**Danio rerio palm1a – Paralemmin 1a**

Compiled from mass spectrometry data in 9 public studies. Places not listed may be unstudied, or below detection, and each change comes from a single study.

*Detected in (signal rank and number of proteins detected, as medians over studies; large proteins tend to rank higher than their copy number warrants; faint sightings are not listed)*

- larval trunk	#750 of 5700 (1 study)
- telencephalon	#460 of 700 (1 study)
- endothelial cells	#890 of 2000 (1 study)
- eye	#1100 of 2700 (1 study)
- atrium	#1900 of 5300 (1 study)
- embryo	#3100 of 7700 (1 study)
- ventricle	#2600 of 5000 (1 study)
- larva	#3500 of 6000 (1 study)
- liver	#3600 of 5200 (1 study)

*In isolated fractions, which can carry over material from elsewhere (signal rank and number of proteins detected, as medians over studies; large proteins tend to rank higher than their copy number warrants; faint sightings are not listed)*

- lens, nucleus	#360 of 1500 (1 study)

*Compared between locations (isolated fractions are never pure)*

- lens of adult wild-type AB zebrafish; lens nucleus vs lens cortex: 3.3x higher (n=3)